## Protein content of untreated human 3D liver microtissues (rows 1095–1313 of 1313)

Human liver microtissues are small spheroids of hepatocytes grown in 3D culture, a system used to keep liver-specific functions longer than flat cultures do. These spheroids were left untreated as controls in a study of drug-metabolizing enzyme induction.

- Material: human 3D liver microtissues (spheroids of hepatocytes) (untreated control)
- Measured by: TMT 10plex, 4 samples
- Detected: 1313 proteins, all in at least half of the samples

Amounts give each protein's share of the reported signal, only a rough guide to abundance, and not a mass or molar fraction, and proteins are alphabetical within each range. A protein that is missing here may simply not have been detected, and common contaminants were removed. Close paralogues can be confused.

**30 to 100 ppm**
A0A140VJP2 (Methionine adenosyltransferase 2 subunit beta); A0A140VK00 (Testicular tissue protein Li 227); A0A140VK46 (Proteasome subunit beta); A0A291FIZ5 (NADH-ubiquinone oxidoreductase 75 kDa subunit, mitochondrial); A8K243 (cDNA FLJ78172, highly similar to Homo sapiens butyrobetaine (gamma), 2-oxoglutarate dioxygenase (gamma-butyrobetaine hydroxylase) 1 (BBOX1), mRNA); A8K492 (cDNA FLJ76789, highly similar to Homo sapiens methionine-tRNA synthetase (MARS), mRNA); A8K4I8 (cDNA FLJ78131, highly similar to Homo sapiens nipsnap homolog 1 (C. elegans) (NIPSNAP1), mRNA); A8K4S9 (Signal transducer and activator of transcription); A8K4T6 (cDNA FLJ76282, highly similar to Homo sapiens proteasome (prosome, macropain) 26S subunit, non-ATPase, 5 (PSMD5), mRNA); A8K4V2 (cDNA FLJ75930, highly similar to Homo sapiens NADH dehydrogenase (ubiquinone) 1 alpha subcomplex, 9, 39kDa (NDUFA9), mRNA); A8K566 (cDNA FLJ78246, highly similar to Homo sapiens splicing factor 3a, subunit 3, 60kDa (SF3A3), mRNA); A8K586 (AP-3 complex subunit beta); A8K5S3 (IST1 homolog); A8K5T7 (cDNA FLJ75365, highly similar to Homo sapiens SUGT1B (SUGT1) mRNA); A8K813 (cDNA FLJ77763, highly similar to Homo sapiens prolactin regulatory element binding (PREB), mRNA); A8K8K1 (cDNA FLJ76936, highly similar to Homo sapiens RNA terminal phosphate cyclase domain 1 (RTCD1), mRNA); A8KAH1 (cDNA FLJ75839, highly similar to Homo sapiens phosphatidylserine synthase 1 (PTDSS1), mRNA); ABCB1 (ATP-binding cassette, sub-family B (MDR/TAP), member 1).
ABCE1 (ATP-binding cassette sub-family E member 1); ACBD5 (Acyl-CoA-binding domain-containing protein 5); ACP5 (Tartrate-resistant acid phosphatase type 5); ACSF2 (Medium-chain acyl-CoA ligase ACSF2, mitochondrial); ADK (Adenosine kinase); AKR1D1 (Aldo-keto reductase family 1 member D1); ALCAM (CD166 antigen); ALDH8A1 (2-aminomuconic semialdehyde dehydrogenase); APEH (Acylamino-acid-releasing enzyme); APEX1 (DNA-(apurinic or apyrimidinic site) lyase); APOL3 (Apolipoprotein L3); ARFIP1 (Arfaptin-1); ATP6V1H (V-type proton ATPase subunit H); B2R5H0 (Protein S100); B2R5R5 (cDNA, FLJ92583, highly similar to Homo sapiens glycogenin (GYG), mRNA); B2R6R6 (Serine/threonine-protein phosphatase); B2R802 (cDNA, FLJ93681, highly similar to Homo sapiens small nuclear ribonucleoprotein polypeptide A (SNRPA), mRNA); B2R9H3 (cDNA, FLJ94391, highly similar to Homo sapiens serine (or cysteine) proteinase inhibitor, clade B (ovalbumin), member 8 (SERPINB8), mRNA).
B2RAH7 (cDNA, FLJ94921, highly similar to Homo sapiens prolyl endopeptidase (PREP), mRNA); B2RCM2 (cDNA, FLJ96156, highly similar to Homo sapiens leucyl-tRNA synthetase (LARS), mRNA); B2RD79 (cDNA, FLJ96494, highly similar to Homo sapiens ubiquitin specific peptidase 14 (tRNA-guanine transglycosylase) (USP14), mRNA); B2RDF5 (cDNA, FLJ96587, highly similar to Homo sapiens SUMO-1 activating enzyme subunit 2 (UBA2), mRNA); B2RDK6 (cDNA, FLJ96656, highly similar to Homo sapiens SPFH domain family, member 1 (SPFH1), mRNA); B3KM36 (cDNA FLJ10153 fis, clone HEMBA1003417, highly similar to BAG family molecular chaperone regulator 2); B3KW79 (Carboxypeptidase); B3KWV6 (Cytoplasmic FMR1-interacting protein); B4DJV9 (cDNA FLJ60607, highly similar to Acyl-protein thioesterase 1); B4DKV4 (cDNA FLJ60647, highly similar to Keratin, type II cytoskeletal 6B); B4DNL7 (cDNA FLJ60737, highly similar to Cysteine desulfurase, mitochondrial); B4DPD5 (Ubiquitin thioesterase); B4E1Z4 (cDNA FLJ55673, highly similar to Complement factor B); B4E2K2 (cDNA FLJ55665, highly similar to A-kinase anchor protein 2); B4E2L0 (cDNA FLJ54730, highly similar to cAMP-dependent protein kinase, beta-2-catalytic subunit); B7Z5W1 (cDNA FLJ54854, highly similar to Junctional adhesion molecule A); B7Z6L9 (V-type proton ATPase subunit); B7Z8E7 (cDNA FLJ55400, highly similar to Protein OS-9).
BAIAP2L1 (BAR/IMD domain-containing adapter protein 2-like 1); BPHL (Serine hydrolase BPHL); CARHSP1 (Calcium-regulated heat-stable protein 1); CDC42BPB (CDC42 binding protein kinase beta (DMPK-like), isoform CRA_a); CHCHD3 (MICOS complex subunit); CHDH (Choline dehydrogenase, isoform CRA_a); CHMP1A (Charged multivesicular body protein 1a); CHMP4B (Charged multivesicular body protein 4b); CLCC1 (Chloride channel CLIC-like protein 1); CLIC4 (Chloride intracellular channel protein); CLTA (Clathrin light chain); COL1A1 (Collagen alpha-1(I) chain); COPS4 (COP9 constitutive photomorphogenic-like protein subunit 4 isoform 2); COTL1 (Coactosin-like protein); COX15 (Heme A synthase COX15); CPPED1 (Serine/threonine-protein phosphatase CPPED1); CSE1L (Exportin-2); CTSH (Pro-cathepsin H).
CYB5B (Cytochrome b5 type B); CYP51A1 (Lanosterol 14-alpha demethylase); DAD1 (Dolichyl-diphosphooligosaccharide--protein glycosyltransferase subunit DAD1); DCTN1 (Dynactin subunit 1); DDX1 (ATP-dependent RNA helicase DDX1); DDX6 (Probable ATP-dependent RNA helicase DDX6); DHTKD1 (2-oxoadipate dehydrogenase complex component E1); DKC1 (H/ACA ribonucleoprotein complex subunit DKC1); DNAJA3 (DnaJ homolog subfamily A member 3, mitochondrial); DNAJC11 (DnaJ homolog subfamily C member 11); DNM1L (Dynamin 1-like, isoform CRA_c); DPYSL2 (Dihydropyrimidinase-related protein 2); DTYMK (DTYMK protein); EDC4 (Enhancer of mRNA-decapping protein 4); EIF4A3 (Eukaryotic initiation factor 4A-III); EIF5 (Eukaryotic translation initiation factor 5, isoform CRA_b); EMC1 (ER membrane protein complex subunit 1); EXOC4 (Exocyst complex component 4).
F8W031 (DUF3456 domain-containing protein); FABP3 (Fatty acid-binding protein, heart); FABP4 (Epididymis secretory protein Li 104); FAM98A (Protein FAM98A); FN3K (Fructosamine-3-kinase); FUCA2 (Plasma alpha-L-fucosidase); GCDH (Glutaryl-CoA dehydrogenase); GDA (Guanine deaminase, isoform CRA_b); GDI1 (Rab GDP dissociation inhibitor); GLG1 (Golgi apparatus protein 1); GNG12 (Guanine nucleotide-binding protein G(I)/G(S)/G(O) subunit gamma-12); GOLM1 (Golgi membrane protein 1); GORASP2 (Golgi reassembly-stacking protein 2); GPS1 (COP9 signalosome complex subunit 1); H2AZ1 (Histone H2A.Z); HACL1 (2-hydroxyacyl-CoA lyase 1); HEL-S-299 (Abhydrolase domain containing 14B, isoform CRA_a); HEL-S-71 (Epididymis secretory protein Li 71).
HEL32 (Epididymis luminal protein 32); HLA-DRB1 (HLA class II histocompatibility antigen, DRB1 beta chain); HMGB3 (High mobility group protein B3); HMGN1 (Non-histone chromosomal protein HMG-14); HMGN4 (High mobility group nucleosome-binding domain-containing protein 4); HNRNPDL (Heterogeneous nuclear ribonucleoprotein D-like); HSD11B1 (11-beta-hydroxysteroid dehydrogenase 1); I1SRC5 (UBE2L3/KRAS fusion protein); IPO7 (Importin-7); ITIH2 (Inter-alpha (Globulin) inhibitor H2, isoform CRA_a); ITIH4 (ITIH4 protein); ITPR2 (Inositol 1,4,5-trisphosphate-gated calcium channel ITPR2); IVD (Isovalery CoA dehydrogenase); KGD4 (Alpha-ketoglutarate dehydrogenase component 4); LPGAT1 (Acyl-CoA:lysophosphatidylglycerol acyltransferase 1); LYPLAL1 (Lysophospholipase-like protein 1); LYZ (Lysozyme C); LZTR2 (Protein transport protein sec16).
M6PR (Cation-dependent mannose-6-phosphate receptor); MACF1 (Microtubule-actin cross-linking factor 1, isoforms 1/2/3/5); MAGT1 (Magnesium transporter protein 1); MAT2A (S-adenosylmethionine synthase isoform type-2); MLYCD (Malonyl-CoA decarboxylase, mitochondrial); MPP1 (55 kDa erythrocyte membrane protein); MRPS22 (Small ribosomal subunit protein mS22); MSRA (Mitochondrial peptide methionine sulfoxide reductase); MTHFS (5-formyltetrahydrofolate cyclo-ligase); MYD88 (Myeloid differentiation primary response protein MyD88); MYH10 (Myosin-10); NDUFA10 (NADH dehydrogenase [ubiquinone] 1 alpha subcomplex subunit 10, mitochondrial); NDUFV1 (NADH dehydrogenase [ubiquinone] flavoprotein 1, mitochondrial); NIBAN2 (Protein Niban 2); NPC2 (NPC intracellular cholesterol transporter 2); NQO1 (NAD(P)H dehydrogenase [quinone] 1); NUDT5 (ADP-sugar pyrophosphatase); PAK2 (Serine/threonine-protein kinase PAK 2).
PEX14 (Peroxisomal membrane protein PEX14); PFKP (ATP-dependent 6-phosphofructokinase, platelet type); PGAM5 (Serine/threonine-protein phosphatase PGAM5, mitochondrial); PGM2 (Phosphopentomutase); PITPNA (PITPNA protein); PITPNB (Phosphatidylinositol transfer protein beta isoform); PITRM1 (Presequence protease, mitochondrial); PLBD2 (Putative phospholipase B-like 2); PLS1 (Plastin-1); PPP2CA (Serine/threonine-protein phosphatase 2A catalytic subunit alpha isoform); PPP3CA (Serine/threonine-protein phosphatase); PRKAG1 (5'-AMP-activated protein kinase subunit gamma-1); PSME3 (Proteasome (Prosome, macropain) activator subunit 3 (PA28 gamma Ki), isoform CRA_a); PTPN11 (Tyrosine-protein phosphatase non-receptor type 11); Q6ZS38 (cDNA FLJ45860 fis, clone OCBBF2036019, moderately similar to NADH-ubiquinone oxidoreductase 20 kDa subunit, mitochondrial); Q8TA92 (Similar to AFG3 ATPase family gene 3-like 2 (Yeast)); RAB18 (Ras-related protein Rab-18); RAB2 (RAB2, member RAS oncogene family, isoform CRA_a).
RAB5B (Ras-related protein Rab-5B); RBM25 (RNA-binding protein 25); RBM8A (RNA-binding protein 8A); RECQL (ATP-dependent DNA helicase Q1); RMDN1 (Regulator of microtubule dynamics protein 1); RNF213 (E3 ubiquitin-protein ligase RNF213); RNPEP (Aminopeptidase B); RPA1 (Replication protein A 70 kDa DNA-binding subunit); RPL19 (Large ribosomal subunit protein eL19); RPL30 (Ribosomal protein L30, isoform CRA_b); RPL37 (Large ribosomal subunit protein eL37); RPS6KA3 (Ribosomal protein S6 kinase alpha-3); RRAS (Ras-related protein R-Ras); RRAS2 (Ras-related protein R-Ras2); RUVBL1 (RuvB-like helicase); RUVBL2 (RuvB-like 2); SEC23IP (SEC23-interacting protein); SEC24A (Protein transport protein Sec24A).
SLAIN2 (SLAIN motif-containing protein 2); SLC25A22 (Mitochondrial glutamate carrier 1); SLC35B2 (Adenosine 3'-phospho 5'-phosphosulfate transporter 1); SLC35F6 (Solute carrier family 35 member F6); SLC39A11 (Zinc transporter ZIP11); SLC39A7 (Zinc transporter SLC39A7); SLC9A3R2 (SLC9A3R2 protein); SNTB1 (Beta-1-syntrophin); SNX6 (Sorting nexin); SORBS2 (Sorbin and SH3 domain-containing protein 2); STT3B (Dolichyl-diphosphooligosaccharide--protein glycosyltransferase subunit STT3B); SUCLA2 (Succinate--CoA ligase); SWAP70 (Switch-associated protein 70); TBCB (Tubulin-folding cofactor B); TFAM (Mitochondrial transcription factor A); TFG/ALK (Tyrosine-protein kinase receptor); TMED4 (Transmembrane emp24 domain-containing protein 4); TMEM126A (Transmembrane protein 126A).
TMEM33 (Transmembrane protein 33, isoform CRA_a); TMEM43 (Transmembrane protein 43 isoform 1); TNKS1BP1 (182 kDa tankyrase-1-binding protein); TNS1 (TNS1 protein); TOMM20 (Mitochondrial import receptor subunit TOM20 homolog); TOMM40 (Mitochondrial import receptor subunit TOM40 homolog); TOMM70 (Mitochondrial import receptor subunit TOM70); TP53I3 (Quinone oxidoreductase PIG3); TPD52L2 (Tumor protein D54); TWF1 (Twinfilin-1); U2AF2 (Splicing factor U2AF 65 kDa subunit); UBAP2L (Ubiquitin-associated protein 2-like); UMPS (Uridine monophosphate synthetase (Orotate phosphoribosyl transferase and orotidine-5'-decarboxylase), isoform CRA_b); UNC45A (Protein unc-45 homolog A); UPP1 (Uridine phosphorylase 1); UQCR10 (Cytochrome b-c1 complex subunit 9); USP9X (Ubiquitin carboxyl-terminal hydrolase 9X); WBP2 (WW domain binding protein 2, isoform CRA_a).
YES1 (Tyrosine-protein kinase).

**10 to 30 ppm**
COQ5 (2-methoxy-6-polyprenyl-1,4-benzoquinol methylase, mitochondrial).

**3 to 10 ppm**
CYP3A7 (Cytochrome P450 3A7).